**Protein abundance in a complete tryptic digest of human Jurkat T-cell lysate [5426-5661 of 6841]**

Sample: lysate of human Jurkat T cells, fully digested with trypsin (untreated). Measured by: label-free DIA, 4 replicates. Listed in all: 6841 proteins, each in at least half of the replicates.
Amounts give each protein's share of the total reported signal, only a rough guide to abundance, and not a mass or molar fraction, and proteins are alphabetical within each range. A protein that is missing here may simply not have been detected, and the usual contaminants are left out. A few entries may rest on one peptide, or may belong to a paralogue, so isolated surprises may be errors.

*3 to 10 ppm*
Symbol	Accession	Protein
AAAS	Q9NRG9	Aladin
ACTR8	Q9H981	Actin-related protein 8
ADARB1	P78563	Double-stranded RNA-specific editase 1
AGPAT5	Q9NUQ2	1-acyl-sn-glycerol-3-phosphate acyltransferase epsilon
AK4	P27144	Adenylate kinase 4, mitochondrial
AKAP17A	Q02040	A-kinase anchor protein 17A
ALKBH8	Q96BT7	tRNA (carboxymethyluridine(34)-5-O)-methyltransferase ALKBH8
AMBRA1	Q9C0C7	Activating molecule in BECN1-regulated autophagy protein 1
AMMECR1	Q9Y4X0	Nuclear protein AMMECR1
ANKRD40	Q6AI12	Ankyrin repeat domain-containing protein 40
APOOL	Q6UXV4	MICOS complex subunit MIC27
APTX	Q7Z2E3	Aprataxin
ATG2B	Q96BY7	Autophagy-related protein 2 homolog B
ATP2B1	P20020	Plasma membrane calcium-transporting ATPase 1
ATP2C1	P98194	Calcium-transporting ATPase type 2C member 1
BAK1	Q16611	Bcl-2 homologous antagonist/killer
BICD1	Q96G01	Protein bicaudal D homolog 1
BRF1	Q92994	Transcription factor IIIB 90 kDa subunit
BSDC1	Q9NW68	BSD domain-containing protein 1
C1orf198	Q9H425	Uncharacterized protein C1orf198
CAAP1	Q9H8G2	Caspase activity and apoptosis inhibitor 1
CACTIN	Q8WUQ7	Splicing factor Cactin
CAMSAP3	Q9P1Y5	Calmodulin-regulated spectrin-associated protein 3
CASTOR1	Q8WTX7	Cytosolic arginine sensor for mTORC1 subunit 1
CCDC82	Q8N4S0	Coiled-coil domain-containing protein 82
CD3G	P09693	T-cell surface glycoprotein CD3 gamma chain
CD84	Q9UIB8	SLAM family member 5
CDC26	Q8NHZ8	Anaphase-promoting complex subunit CDC26
CDCA8	Q53HL2	Borealin
CDK17	Q00537	Cyclin-dependent kinase 17
CENPO	Q9BU64	Centromere protein O
CEP131	Q9UPN4	Centrosomal protein of 131 kDa
CIB1	Q99828	Calcium and integrin-binding protein 1
CKAP4	Q07065	Cytoskeleton-associated protein 4
CLCN3	P51790	H(+)/Cl(-) exchange transporter 3
COL12A1	Q99715	Collagen alpha-1(XII) chain
CRAT	P43155	Carnitine O-acetyltransferase
CROT	Q9UKG9	Peroxisomal carnitine O-octanoyltransferase
DHODH	Q02127	Dihydroorotate dehydrogenase (quinone), mitochondrial
DNAJB2	P25686	DnaJ homolog subfamily B member 2
DOP1B	Q9Y3R5	Protein DOP1B
E2F8	A0AVK6	Transcription factor E2F8
ECD	O95905	Protein ecdysoneless homolog
EDRF1	Q3B7T1	Erythroid differentiation-related factor 1
EHBP1	Q8NDI1	EH domain-binding protein 1
EMB	Q6PCB8	Embigin
EPC1	Q9H2F5	Enhancer of polycomb homolog 1
EPS8	Q12929	Epidermal growth factor receptor kinase substrate 8
FAM171A2	A8MVW0	Protein FAM171A2
FAR1	Q8WVX9	Fatty acyl-CoA reductase 1
FAS	P25445	Tumor necrosis factor receptor superfamily member 6
FBH1	Q8NFZ0	F-box DNA helicase 1
FDX1	P10109	Adrenodoxin, mitochondrial
FKBP7	Q9Y680	Peptidyl-prolyl cis-trans isomerase FKBP7
FLCN	Q8NFG4	Folliculin
FRMD8	Q9BZ67	FERM domain-containing protein 8
FUNDC2	Q9BWH2	FUN14 domain-containing protein 2
FYCO1	Q9BQS8	FYVE and coiled-coil domain-containing protein 1
GALM	Q96C23	Galactose mutarotase
GALNT7	Q86SF2	N-acetylgalactosaminyltransferase 7
GBA1	P04062	Lysosomal acid glucosylceramidase
GCHFR	P30047	GTP cyclohydrolase 1 feedback regulatory protein
GDAP1	Q8TB36	Ganglioside-induced differentiation-associated protein 1
GGNBP2	Q9H3C7	Gametogenetin-binding protein 2
GM2A	P17900	Ganglioside GM2 activator
GNB4	Q9HAV0	Guanine nucleotide-binding protein subunit beta-4
GNPAT	O15228	Dihydroxyacetone phosphate acyltransferase
GOLM1	Q8NBJ4	Golgi membrane protein 1
GPATCH2	Q9NW75	G patch domain-containing protein 2
GPATCH4	Q5T3I0	G patch domain-containing protein 4
GTF2H3	Q13889	General transcription factor IIH subunit 3
HEXD	Q8WVB3	Hexosaminidase D
HMG20B	Q9P0W2	SWI/SNF-related matrix-associated actin-dependent regulator of chromatin subfamily E member 1-related
HNMT	P50135	Histamine N-methyltransferase
HSPB1	P04792	Heat shock protein beta-1
IFIH1	Q9BYX4	Interferon-induced helicase C domain-containing protein 1
IFT140	Q96RY7	Intraflagellar transport protein 140 homolog
IGLL1	P15814	Immunoglobulin lambda-like polypeptide 1
IKZF1	Q13422	DNA-binding protein Ikaros
INSR	P06213	Insulin receptor
ISL2	Q96A47	Insulin gene enhancer protein ISL-2
ITPKB	P27987	Inositol-trisphosphate 3-kinase B
KBTBD8	Q8NFY9	Kelch repeat and BTB domain-containing protein 8
KDM8	Q8N371	Bifunctional peptidase and arginyl-hydroxylase JMJD5
KIF14	Q15058	Kinesin-like protein KIF14
KIF20A	O95235	Kinesin-like protein KIF20A
KLF12	Q9Y4X4	Krueppel-like factor 12
KLHL26	Q53HC5	Kelch-like protein 26
KLHL36	Q8N4N3	Kelch-like protein 36
KNOP1	Q1ED39	Lysine-rich nucleolar protein 1
LAMTOR5	O43504	Ragulator complex protein LAMTOR5
LDLRAP1	Q5SW96	Low density lipoprotein receptor adapter protein 1
LGR6	Q9HBX8	Leucine-rich repeat-containing G-protein coupled receptor 6
LIX1L	Q8IVB5	LIX1-like protein
LLPH	Q9BRT6	Protein LLP homolog
LOX	P28300	Protein-lysine 6-oxidase
LPIN1	Q14693	Phosphatidate phosphatase LPIN1
LRRC41	Q15345	Leucine-rich repeat-containing protein 41
LSAMP	Q13449	Limbic system-associated membrane protein
LYRM4	Q9HD34	LYR motif-containing protein 4
MALSU1	Q96EH3	Mitochondrial assembly of ribosomal large subunit protein 1
MAPKAP1	Q9BPZ7	Target of rapamycin complex 2 subunit MAPKAP1
MED13L	Q71F56	Mediator of RNA polymerase II transcription subunit 13-like
MFSD1	Q9H3U5	Lysosomal dipeptide transporter MFSD1
MGME1	Q9BQP7	Mitochondrial genome maintenance exonuclease 1
MMAA	Q8IVH4	Methylmalonic aciduria type A protein, mitochondrial
MPHOSPH10	O00566	U3 small nucleolar ribonucleoprotein protein MPP10
MROH1	Q8NDA8	Maestro heat-like repeat-containing protein family member 1
MRPL40	Q9NQ50	Large ribosomal subunit protein mL40
MRPL55	Q7Z7F7	Large ribosomal subunit protein mL55
MSMO1	Q15800	Methylsterol monooxygenase 1
MT1X	P80297	Metallothionein-1X
MTIF2	P46199	Translation initiation factor IF-2, mitochondrial
MYPN	Q86TC9	Myopalladin
NAB1	Q13506	NGFI-A-binding protein 1
NCOA3	Q9Y6Q9	Nuclear receptor coactivator 3
NEPRO	Q6NW34	Nucleolus and neural progenitor protein
NEU3	Q9UQ49	Sialidase-3
NFRKB	Q6P4R8	Nuclear factor related to kappa-B-binding protein
OGFOD2	Q6N063	2-oxoglutarate and iron-dependent oxygenase domain-containing protein 2
OSBPL1A	Q9BXW6	Oxysterol-binding protein-related protein 1
OSGEPL1	Q9H4B0	tRNA N6-adenosine threonylcarbamoyltransferase, mitochondrial
OXNAD1	Q96HP4	Oxidoreductase NAD-binding domain-containing protein 1
OXR1	Q8N573	Oxidation resistance protein 1
PAFAH2	Q99487	Platelet-activating factor acetylhydrolase 2, cytoplasmic
PARP2	Q9UGN5	Poly [ADP-ribose] polymerase 2
PBX1	P40424	Pre-B-cell leukemia transcription factor 1
PER1	O15534	Period circadian protein homolog 1
PEX16	Q9Y5Y5	Peroxisomal membrane protein PEX16
PEX7	O00628	Peroxisomal targeting signal 2 receptor
PHF21A	Q96BD5	PHD finger protein 21A
PHIP	Q8WWQ0	PH-interacting protein
PHLDB3	Q6NSJ2	Pleckstrin homology-like domain family B member 3
PI16	Q6UXB8	Peptidase inhibitor 16
PI4K2B	Q8TCG2	Phosphatidylinositol 4-kinase type 2-beta
PLA2G15	Q8NCC3	Lysosomal phospholipase A and acyltransferase
PLCB1	Q9NQ66	1-phosphatidylinositol 4,5-bisphosphate phosphodiesterase beta-1
PLCL1	Q15111	Inactive phospholipase C-like protein 1
PLEKHA5	Q9HAU0	Pleckstrin homology domain-containing family A member 5
PLEKHO2	Q8TD55	Pleckstrin homology domain-containing family O member 2
PMS2P11	Q13670	Putative postmeiotic segregation increased 2-like protein 11
POLE2	P56282	DNA polymerase epsilon subunit 2
POP5	Q969H6	Ribonuclease P/MRP protein subunit POP5
PPIP5K1	Q6PFW1	Inositol hexakisphosphate and diphosphoinositol-pentakisphosphate kinase 1
PPTC7	Q8NI37	Protein phosphatase PTC7 homolog
PTPRE	P23469	Receptor-type tyrosine-protein phosphatase epsilon
QSOX2	Q6ZRP7	Sulfhydryl oxidase 2
R3HDM2	Q9Y2K5	R3H domain-containing protein 2
RAB33A	Q14088	Ras-related protein Rab-33A
RAB3A	P20336	Ras-related protein Rab-3A
RAB3IL1	Q8TBN0	Guanine nucleotide exchange factor for Rab-3A
RAD51AP1	Q96B01	RAD51-associated protein 1
RAD54B	Q9Y620	DNA repair and recombination protein RAD54B
RANBP6	O60518	Ran-binding protein 6
RBM19	Q9Y4C8	Probable RNA-binding protein 19
RCOR2	Q8IZ40	REST corepressor 2
RECQL5	O94762	ATP-dependent DNA helicase Q5
REEP5	Q00765	Receptor expression-enhancing protein 5
REEP6	Q96HR9	Receptor expression-enhancing protein 6
RELCH	Q9P260	RAB11-binding protein RELCH
RFWD3	Q6PCD5	E3 ubiquitin-protein ligase RFWD3
RFX3	P48380	Transcription factor RFX3
RIT1	Q92963	GTP-binding protein Rit1
RMND1	Q9NWS8	Required for meiotic nuclear division protein 1 homolog
SAMD4B	Q5PRF9	Protein Smaug homolog 2
SCFD2	Q8WU76	Sec1 family domain-containing protein 2
SDF4	Q9BRK5	45 kDa calcium-binding protein
SEC63	Q9UGP8	Translocation protein SEC63 homolog
SELENBP1	Q13228	Methanethiol oxidase
SERINC1	Q9NRX5	Serine incorporator 1
SGO1	Q5FBB7	Shugoshin 1
SHISA2	Q6UWI4	Protein shisa-2 homolog
SIAE	Q9HAT2	Sialate O-acetylesterase
SINHCAF	Q9NP50	SIN3-HDAC complex-associated factor
SLC25A19	Q9HC21	Mitochondrial thiamine pyrophosphate carrier
SLC25A24	Q6NUK1	Mitochondrial adenyl nucleotide antiporter SLC25A24
SLC25A25	Q6KCM7	Mitochondrial adenyl nucleotide antiporter SLC25A25
SLC30A7	Q8NEW0	Zinc transporter 7
SLC9A6	Q92581	Sodium/hydrogen exchanger 6
SNAPC4	Q5SXM2	snRNA-activating protein complex subunit 4
SNIP1	Q8TAD8	Smad nuclear-interacting protein 1
SPG11	Q96JI7	Spatacsin
SPNS1	Q9H2V7	Protein spinster homolog 1
SS18L2	Q9UHA2	SS18-like protein 2
STARD3	Q14849	StAR-related lipid transfer protein 3
TAB2	Q9NYJ8	TGF-beta-activated kinase 1 and MAP3K7-binding protein 2
TANC1	Q9C0D5	Protein TANC1
TANGO2	Q6ICL3	Transport and Golgi organization protein 2 homolog
TANGO6	Q9C0B7	Transport and Golgi organization protein 6 homolog
TAOK2	Q9UL54	Serine/threonine-protein kinase TAO2
TATDN2	Q93075	3'-5' RNA nuclease TATDN2
TBC1D7	Q9P0N9	TBC1 domain family member 7
TCAF1	Q9Y4C2	TRPM8 channel-associated factor 1
TCEAL6/TCEAL3	Q6IPX3	Transcription elongation factor A protein-like 6
TGM2	P21980	Protein-glutamine gamma-glutamyltransferase 2
TLNRD1	Q9H1K6	Talin rod domain-containing protein 1
TMEM50B	P56557	Transmembrane protein 50B
TMF1	P82094	TATA element modulatory factor
TOM1L2	Q6ZVM7	TOM1-like protein 2
TP53BP2	Q13625	Apoptosis-stimulating of p53 protein 2
TRAV40	A0A0B4J280	T cell receptor alpha variable 40
TREX1	Q9NSU2	Three-prime repair exonuclease 1
TRIM14	Q14142	Tripartite motif-containing protein 14
TRIM27	P14373	Zinc finger protein RFP
TRIM3	O75382	Tripartite motif-containing protein 3
TRIM5	Q9C035	Tripartite motif-containing protein 5
TRMU	O75648	Mitochondrial tRNA-specific 2-thiouridylase 1
TTYH3	Q9C0H2	Protein tweety homolog 3
TULP3	O75386	Tubby-related protein 3
UBA7	P41226	Ubiquitin-like modifier-activating enzyme 7
UBE2C	O00762	Ubiquitin-conjugating enzyme E2 C
UBTD2	Q8WUN7	Ubiquitin domain-containing protein 2
ULBP1	Q9BZM6	UL16-binding protein 1
UQCR11	O14957	Cytochrome b-c1 complex subunit 10
USB1	Q9BQ65	U6 snRNA phosphodiesterase 1
USP38	Q8NB14	Ubiquitin carboxyl-terminal hydrolase 38
UTP15	Q8TED0	U3 small nucleolar RNA-associated protein 15 homolog
UTP3	Q9NQZ2	Something about silencing protein 10
UTP6	Q9NYH9	U3 small nucleolar RNA-associated protein 6 homolog
VWA5A	O00534	von Willebrand factor A domain-containing protein 5A
WDR45	Q9Y484	WD repeat domain phosphoinositide-interacting protein 4
WDR59	Q6PJI9	GATOR2 complex protein WDR59
WRAP73	Q9P2S5	WD repeat-containing protein WRAP73
YES1	P07947	Tyrosine-protein kinase Yes
YTHDC1	Q96MU7	YTH domain-containing protein 1
ZBTB1	Q9Y2K1	Zinc finger and BTB domain-containing protein 1
ZC3H8	Q8N5P1	Zinc finger CCCH domain-containing protein 8
ZDHHC20	Q5W0Z9	Palmitoyltransferase ZDHHC20
ZFP36L2	P47974	mRNA decay activator protein ZFP36L2
ZFYVE16	Q7Z3T8	Zinc finger FYVE domain-containing protein 16
ZMIZ2	Q8NF64	Zinc finger MIZ domain-containing protein 2
ZMPSTE24	O75844	CAAX prenyl protease 1 homolog
ZNF131	P52739	Zinc finger protein 131
ZNF148	Q9UQR1	Zinc finger protein 148
ZNF593	O00488	Zinc finger protein 593
ZNF787	Q6DD87	Zinc finger protein 787